**ANLN, Anillin, Macaca mulatta**

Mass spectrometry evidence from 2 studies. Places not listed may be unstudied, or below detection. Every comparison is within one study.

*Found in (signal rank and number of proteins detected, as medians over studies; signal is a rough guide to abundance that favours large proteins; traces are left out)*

  hypothalamus — rank 920 of 6100 (1 study)
  hippocampus — rank 960 of 5800 (1 study)
  dorsolateral prefrontal cortex — rank 760 of 1100 (1 study)
  supramarginal gyrus — rank 2300 of 6200 (1 study)
  superior temporal gyrus — rank 2800 of 6000 (1 study)
  frontal pole — rank 3900 of 6000 (1 study)